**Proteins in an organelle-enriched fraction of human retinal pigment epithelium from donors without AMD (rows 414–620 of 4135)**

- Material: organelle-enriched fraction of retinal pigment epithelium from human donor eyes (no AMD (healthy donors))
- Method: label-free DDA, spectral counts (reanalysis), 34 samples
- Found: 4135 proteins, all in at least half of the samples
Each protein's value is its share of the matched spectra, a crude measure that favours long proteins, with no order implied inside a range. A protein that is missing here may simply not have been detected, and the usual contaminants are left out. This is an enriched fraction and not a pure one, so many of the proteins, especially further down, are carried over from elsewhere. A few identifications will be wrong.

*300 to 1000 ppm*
gene_name	accession	protein	known_location
AASS	Q9UDR5	Alpha-aminoadipic semialdehyde synthase, mitochondrial	mitochondrion
ABCC1	P33527	Multidrug resistance-associated protein 1	cell membrane and basolateral cell membrane
ABHD10	Q9NUJ1	Palmitoyl-protein thioesterase ABHD10, mitochondrial	mitochondrion
ABHD16A	O95870	Phosphatidylserine lipase ABHD16A	membrane
ACAD9	Q9H845	Complex I assembly factor ACAD9, mitochondrial	mitochondrion
ACBD5	Q5T8D3	Acyl-CoA-binding domain-containing protein 5	peroxisome
ACO1	P21399	Cytoplasmic aconitate hydratase	cytoplasm and cytosol
ACOT9	Q9Y305	Acyl-coenzyme A thioesterase 9, mitochondrial	mitochondrion
ACP2	P11117	Lysosomal acid phosphatase	lysosome
AGK	Q53H12	Acylglycerol kinase, mitochondrial	mitochondrion
AGPAT3	Q9NRZ7	1-acyl-sn-glycerol-3-phosphate acyltransferase gamma	endoplasmic reticulum and nucleus
AHCYL2	Q96HN2	Adenosylhomocysteinase 3	cytoplasm and microsome
AK2	P54819	Adenylate kinase 2, mitochondrial	mitochondrion
ALG2	Q9H553	Alpha-1,3/1,6-mannosyltransferase ALG2	endoplasmic reticulum
ALG5	Q9Y673	Dolichyl-phosphate beta-glucosyltransferase	endoplasmic reticulum
AP1G1	O43747	AP-1 complex subunit gamma-1	Golgi and cytoplasmic vesicle
AP1M1	Q9BXS5	AP-1 complex subunit mu-1	Golgi and cytoplasmic vesicle
AP2A2	O94973	AP-2 complex subunit alpha-2	cell membrane and membrane
AP2M1	Q96CW1	AP-2 complex subunit mu	cell membrane and membrane
AP3B1	O00203	AP-3 complex subunit beta-1	cytoplasmic vesicle and clathrin-coated vesicle membrane
APLP2	Q06481	Amyloid beta precursor like protein 2	cell membrane and nucleus
APOH	P02749	Beta-2-glycoprotein 1	secreted
APOOL	Q6UXV4	MICOS complex subunit MIC27	mitochondrion
APP	P05067	Amyloid-beta precursor protein	cell membrane and membrane
APPL2	Q8NEU8	DCC-interacting protein 13-beta	early endosome membrane and nucleus
ARFGEF2	Q9Y6D5	Brefeldin A-inhibited guanine nucleotide-exchange protein 2	cytoplasm and membrane
ATAD3A	Q9NVI7	ATPase family AAA domain-containing protein 3A	mitochondrion
ATP11C	Q8NB49	Phospholipid-transporting ATPase IG	cell membrane and endoplasmic reticulum
ATP2C1	P98194	Calcium-transporting ATPase type 2C member 1	Golgi
ATP5F1C	P36542	ATP synthase F(1) complex subunit gamma, mitochondrial	mitochondrion
ATP5PF	P18859	ATP synthase peripheral stalk subunit F6, mitochondrial	mitochondrion
ATP6V0D1	P61421	V-type proton ATPase subunit d 1	membrane and lysosome
ATP6V1C1	P21283	V-type proton ATPase subunit C 1	cytoplasmic vesicle and secretory vesicle
ATP6V1E1	P36543	V-type proton ATPase subunit E 1	apical cell membrane and cytoplasmic vesicle
BCO1	Q9HAY6	Beta,beta-carotene 15,15'-dioxygenase	cytoplasm and cytosol
BDH1	Q02338	D-beta-hydroxybutyrate dehydrogenase, mitochondrial	mitochondrion
C1QBP	Q07021	Complement component 1 Q subcomponent-binding protein, mitochondrial	mitochondrion and nucleus
C3	P01024	Complement C3	secreted and cell surface
CAND1	Q86VP6	Cullin-associated NEDD8-dissociated protein 1	cytoplasm and nucleus
CCT2	P78371	T-complex protein 1 subunit beta	cytoplasm
CCT3	P49368	T-complex protein 1 subunit gamma	cytoplasm
CCT8	P50990	T-complex protein 1 subunit theta	cytoplasm and cytoskeleton
CDS2	O95674	Phosphatidate cytidylyltransferase 2	endoplasmic reticulum
CHCHD3	Q9NX63	MICOS complex subunit MIC19	mitochondrion and cytoplasm
CLCC1	Q96S66	Chloride channel CLIC-like protein 1	endoplasmic reticulum
CLCN7	P51798	H(+)/Cl(-) exchange transporter 7	lysosome
CLPTM1	O96005	Putative lipid scramblase CLPTM1	membrane
CNPY2	Q9Y2B0	Protein canopy homolog 2	endoplasmic reticulum
CNTN1	Q12860	Contactin-1	cell membrane
COPB1	P53618	Coatomer subunit beta	cytoplasm and Golgi
COX5A	P20674	Cytochrome c oxidase subunit 5A, mitochondrial	mitochondrion
COX6B1	P14854	Cytochrome c oxidase subunit 6B1	mitochondrion
COX6C	P09669	Cytochrome c oxidase subunit 6C	mitochondrion
CPVL	Q9H3G5	Probable serine carboxypeptidase CPVL	
CRAT	P43155	Carnitine O-acetyltransferase	endoplasmic reticulum and peroxisome
CRYBG1	Q9Y4K1	Beta/gamma crystallin domain-containing protein 1	
CST3	P01034	Cystatin-C	secreted
CTNNAL1	Q9UBT7	Alpha-catulin	cytoplasm and cytoskeleton
CTSB	P07858	Cathepsin B	lysosome and melanosome
CYFIP2	Q96F07	Cytoplasmic FMR1-interacting protein 2	cytoplasm and nucleus
CYP20A1	Q6UW02	Cytochrome P450 20A1	membrane
CYP7B1	O75881	Cytochrome P450 7B1	endoplasmic reticulum and microsome membrane
DDX1	Q92499	ATP-dependent RNA helicase DDX1	nucleus and cytoplasm
DHX9	Q08211	ATP-dependent RNA helicase A	nucleus and nucleoplasm
DLAT	P10515	Dihydrolipoyllysine-residue acetyltransferase component of pyruvate dehydrogenase complex, mitochondrial	mitochondrion
DNAJA2	O60884	DnaJ homolog subfamily A member 2	membrane
DNAJB11	Q9UBS4	DnaJ homolog subfamily B member 11	endoplasmic reticulum
DPM1	O60762	Dolichol-phosphate mannosyltransferase subunit 1	endoplasmic reticulum
ECH1	Q13011	Delta(3,5)-Delta(2,4)-dienoyl-CoA isomerase, mitochondrial	mitochondrion and peroxisome
ECHS1	P30084	Enoyl-CoA hydratase, mitochondrial	mitochondrion
ECI2	O75521	Enoyl-CoA delta isomerase 2	mitochondrion and peroxisome
EGFR	P00533	Epidermal growth factor receptor	cell membrane and endoplasmic reticulum
ENDOD1	O94919	Endonuclease domain-containing 1 protein	secreted
ENO2	P09104	Gamma-enolase	cytoplasm and cell membrane
ETFA	P13804	Electron transfer flavoprotein subunit alpha, mitochondrial	mitochondrion
ETFB	P38117	Electron transfer flavoprotein subunit beta	mitochondrion
FECH	P22830	Ferrochelatase, mitochondrial	mitochondrion
G6PD	P11413	Glucose-6-phosphate 1-dehydrogenase	cytoplasm and cytosol
GAA	P10253	Lysosomal alpha-glucosidase	lysosome
GDI2	P50395	Rab GDP dissociation inhibitor beta	cytoplasm and membrane
GET3	O43681	ATPase GET3	cytoplasm and endoplasmic reticulum
GNA13	Q14344	Guanine nucleotide-binding protein subunit alpha-13	cell membrane and melanosome
GNAI2	P04899	Guanine nucleotide-binding protein G(i) subunit alpha-2	cytoplasm and cytoskeleton
GOLGA2	Q08379	Golgin subfamily A member 2	Golgi and endoplasmic reticulum
GOLM2	Q6P4E1	Protein GOLM2	membrane
GPD2	P43304	Glycerol-3-phosphate dehydrogenase, mitochondrial	mitochondrion
GPI	P06744	Glucose-6-phosphate isomerase	cytoplasm and secreted
GPX1	P07203	Glutathione peroxidase 1	cytoplasm and mitochondrion
GRIPAP1	Q4V328	GRIP1-associated protein 1	early endosome membrane and recycling endosome membrane
HIBADH	P31937	3-hydroxyisobutyrate dehydrogenase, mitochondrial	mitochondrion
HMOX2	P30519	Heme oxygenase 2	microsome membrane and endoplasmic reticulum
HNRNPA1	P09651	Heterogeneous nuclear ribonucleoprotein A1	nucleus and cytoplasm
HNRNPM	P52272	Heterogeneous nuclear ribonucleoprotein M	nucleus and nucleolus
HNRNPU	Q00839	Heterogeneous nuclear ribonucleoprotein U	nucleus and chromosome
HP1BP3	Q5SSJ5	Heterochromatin protein 1-binding protein 3	nucleus and chromosome
HSD17B10	Q99714	3-hydroxyacyl-CoA dehydrogenase type-2	mitochondrion
HSPA4	P34932	Heat shock 70 kDa protein 4	cytoplasm
HUWE1	Q7Z6Z7	E3 ubiquitin-protein ligase HUWE1	cytoplasm and nucleus
ICAM1	P05362	Intercellular adhesion molecule 1	membrane
ILF3	Q12906	Interleukin enhancer-binding factor 3	nucleus and nucleolus
ITGB1	P05556	Integrin beta-1	cell membrane and cell projection
ITGB4	P16144	Integrin beta-4	cell membrane and cell junction
ITPR2	Q14571	Inositol 1,4,5-trisphosphate-gated calcium channel ITPR2	endoplasmic reticulum and cytoplasmic vesicle
LAMTOR1	Q6IAA8	Ragulator complex protein LAMTOR1	lysosome and late endosome membrane
LGALS3BP	Q08380	Galectin-3-binding protein	secreted and extracellular space
LIMCH1	Q9UPQ0	LIM and calponin homology domains-containing protein 1	cytoplasm and cytoskeleton
MAP4	P27816	Microtubule-associated protein 4	cytoplasm and cytoskeleton
MCCC1	Q96RQ3	Methylcrotonoyl-CoA carboxylase subunit alpha, mitochondrial	mitochondrion
MESD	Q14696	LRP chaperone MESD	endoplasmic reticulum
MFRP	Q9BY79	Membrane frizzled-related protein	apical cell membrane
MIOS	Q9NXC5	GATOR2 complex protein MIOS	lysosome
MMUT	P22033	Methylmalonyl-CoA mutase, mitochondrial	mitochondrion and cytoplasm
MROH1	Q8NDA8	Maestro heat-like repeat-containing protein family member 1	lysosome
MT-CO2	P00403	Cytochrome c oxidase subunit 2	mitochondrion
MTCH1	Q9NZJ7	Mitochondrial carrier homolog 1	mitochondrion
MTCH2	Q9Y6C9	Mitochondrial carrier homolog 2	mitochondrion
MTHFD1	P11586	C-1-tetrahydrofolate synthase, cytoplasmic	cytoplasm
NAMPT	P43490	Nicotinamide phosphoribosyltransferase	nucleus and cytoplasm
NBEAL1	Q6ZS30	Neurobeachin-like protein 1	
NCKAP1	Q9Y2A7	Nck-associated protein 1	cell membrane and cell projection
NDUFA13	Q9P0J0	NADH dehydrogenase [ubiquinone] 1 alpha subcomplex subunit 13	mitochondrion and nucleus
NDUFA7	O95182	NADH dehydrogenase [ubiquinone] 1 alpha subcomplex subunit 7	mitochondrion
NDUFB10	O96000	NADH dehydrogenase [ubiquinone] 1 beta subcomplex subunit 10	mitochondrion
NDUFV2	P19404	NADH dehydrogenase [ubiquinone] flavoprotein 2, mitochondrial	mitochondrion
NPEPPS	P55786	Puromycin-sensitive aminopeptidase	cytoplasm and cytosol
NSDHL	Q15738	Sterol-4-alpha-carboxylate 3-dehydrogenase, decarboxylating	endoplasmic reticulum and lipid droplet
ODR4	Q5SWX8	Protein odr-4 homolog	membrane
PALS1	Q8N3R9	Protein PALS1	Golgi and cell membrane
PCCB	P05166	Propionyl-CoA carboxylase beta chain, mitochondrial	mitochondrion
PDLIM5	Q96HC4	PDZ and LIM domain protein 5	postsynaptic density and presynapse
PGRMC1	O00264	Membrane-associated progesterone receptor component 1	microsome membrane and smooth endoplasmic reticulum membrane
PHGDH	O43175	D-3-phosphoglycerate dehydrogenase	
PITRM1	Q5JRX3	Presequence protease, mitochondrial	mitochondrion
POGLUT3	Q7Z4H8	Protein O-glucosyltransferase 3	endoplasmic reticulum
PPA2	Q9H2U2	Inorganic pyrophosphatase 2, mitochondrial	mitochondrion
PPP1CA	P62136	Serine/threonine-protein phosphatase PP1-alpha catalytic subunit	cytoplasm and nucleus
PPP2R1A	P30153	Serine/threonine-protein phosphatase 2A 65 kDa regulatory subunit A alpha isoform	cytoplasm and nucleus
PRDX5	P30044	Peroxiredoxin-5, mitochondrial	mitochondrion and cytoplasm
PREB	Q9HCU5	Guanine nucleotide-exchange factor SEC12	endoplasmic reticulum and nucleus
PRKAR2A	P13861	cAMP-dependent protein kinase type II-alpha regulatory subunit	cytoplasm and cell membrane
PSMD2	Q13200	26S proteasome non-ATPase regulatory subunit 2	
PTK7	Q13308	Inactive tyrosine-protein kinase 7	membrane and cell junction
PTPRS	Q13332	Receptor-type tyrosine-protein phosphatase S	cell membrane and cell projection
RAB11A	P62491	Ras-related protein Rab-11A	cell membrane and endosome membrane
RAB27A	P51159	Ras-related protein Rab-27A	membrane and melanosome
RAB2A	P61019	Ras-related protein Rab-2A	endoplasmic reticulum and melanosome
RACK1	P63244	Small ribosomal subunit protein RACK1	cell membrane and cytoplasm
RAP1B	P61224	Ras-related protein Rap-1b	cell membrane and cytoplasm
RDH14	Q9HBH5	Retinol dehydrogenase 14	
RDX	P35241	Radixin	cell membrane and cytoplasm
RETSAT	Q6NUM9	All-trans-retinol 13,14-reductase	endoplasmic reticulum
RHOT1	Q8IXI2	Mitochondrial Rho GTPase 1	mitochondrion
RHOT2	Q8IXI1	Mitochondrial Rho GTPase 2	mitochondrion
RPL10A	P62906	Large ribosomal subunit protein uL1	cytoplasm
RPL3	P39023	Large ribosomal subunit protein uL3	nucleus and nucleolus
RPL6	Q02878	Large ribosomal subunit protein eL6	cytoplasm and cytosol
RPL7	P18124	Large ribosomal subunit protein uL30	cytoplasm
RPL8	P62917	Large ribosomal subunit protein uL2	cytoplasm
RPLP0	P05388	Large ribosomal subunit protein uL10	nucleus and cytoplasm
RPLP2	P05387	Large ribosomal subunit protein P2	
RRAGC	Q9HB90	Ras-related GTP-binding protein C	cytoplasm and nucleus
RTN4	Q9NQC3	Reticulon-4	endoplasmic reticulum and cell membrane
RUSF1	Q96GQ5	RUS family member 1	membrane
SCCPDH	Q8NBX0	Saccharopine dehydrogenase-like oxidoreductase	
SCFD1	Q8WVM8	Sec1 family domain-containing protein 1	cytoplasm and endoplasmic reticulum
SEC14L2	O76054	SEC14-like protein 2	cytoplasm and nucleus
SEC23A	Q15436	Protein transport protein Sec23A	cytoplasmic vesicle and copii-coated vesicle membrane
SEC24B	O95487	Protein transport protein Sec24B	cytoplasmic vesicle and copii-coated vesicle membrane
SEC24C	P53992	Protein transport protein Sec24C	cytoplasmic vesicle and copii-coated vesicle membrane
SEL1L3	Q68CR1	Protein sel-1 homolog 3	membrane
SERPINA1	P01009	Alpha-1-antitrypsin	secreted and endoplasmic reticulum
SERPINF1	P36955	Pigment epithelium-derived factor	secreted and melanosome
SFPQ	P23246	Splicing factor, proline- and glutamine-rich	nucleus and cytoplasm
SFXN1	Q9H9B4	Sideroflexin-1	mitochondrion
SLC16A3	O15427	Monocarboxylate transporter 4	cell membrane and basolateral cell membrane
SLC23A2	Q9UGH3	Solute carrier family 23 member 2	cell membrane
SNTB2	Q13425	Beta-2-syntrophin	membrane and cytoplasmic vesicle
SORT1	Q99523	Sortilin	Golgi and endosome membrane
SRPRA	P08240	Signal recognition particle receptor subunit alpha	endoplasmic reticulum
STOML2	Q9UJZ1	Stomatin-like protein 2, mitochondrial	cell membrane and mitochondrion
STT3A	P46977	Dolichyl-diphosphooligosaccharide--protein glycosyltransferase subunit STT3A	endoplasmic reticulum
STT3B	Q8TCJ2	Dolichyl-diphosphooligosaccharide--protein glycosyltransferase subunit STT3B	endoplasmic reticulum
SUCLG2	Q96I99	Succinate--CoA ligase [GDP-forming] subunit beta, mitochondrial	mitochondrion
SULT1A1	P50225	Sulfotransferase 1A1	cytoplasm
TACC1	O75410	Transforming acidic coiled-coil-containing protein 1	cytoplasm and nucleus
TBL2	Q9Y4P3	Transducin beta-like protein 2	
TCP1	P17987	T-complex protein 1 subunit alpha	cytoplasm and cytosol
TIMP3	P35625	Metalloproteinase inhibitor 3	secreted and extracellular space
TLN1	Q9Y490	Talin-1	cell projection and ruffle membrane
TMED10	P49755	Transmembrane emp24 domain-containing protein 10	endoplasmic reticulum and Golgi
TMEM192	Q8IY95	Transmembrane protein 192	lysosome and late endosome
TMX1	Q9H3N1	Thioredoxin-related transmembrane protein 1	endoplasmic reticulum and mitochondrion
TMX2	Q9Y320	Thioredoxin-related transmembrane protein 2	endoplasmic reticulum and mitochondrion
TOR1AIP2	Q8NFQ8	Torsin-1A-interacting protein 2	endoplasmic reticulum and nucleus
TPRN	Q4KMQ1	Taperin	cell projection and stereocilium
TRAP1	Q12931	Heat shock protein 75 kDa, mitochondrial	mitochondrion
TTC7A	Q9ULT0	Tetratricopeptide repeat protein 7A	cytoplasm and cell membrane
TUBB4B	P68371	Tubulin beta-4B chain	cytoplasm and cytoskeleton
UGDH	O60701	UDP-glucose 6-dehydrogenase	
UNC13B	O14795	Protein unc-13 homolog B	cytoplasm and membrane
UQCRFS1	P47985	Cytochrome b-c1 complex subunit Rieske, mitochondrial	mitochondrion
USP5	P45974	Ubiquitin carboxyl-terminal hydrolase 5	cytoplasm and stress granule
VAC14	Q08AM6	Protein VAC14 homolog	endosome membrane and microsome membrane
VDAC3	Q9Y277	Non-selective voltage-gated ion channel VDAC3	mitochondrion and membrane
VPS35	Q96QK1	Vacuolar protein sorting-associated protein 35	cytoplasm and membrane
WDR1	O75083	WD repeat-containing protein 1	cytoplasm and cytoskeleton
WDR81	Q562E7	WD repeat-containing protein 81	early endosome membrane and late endosome membrane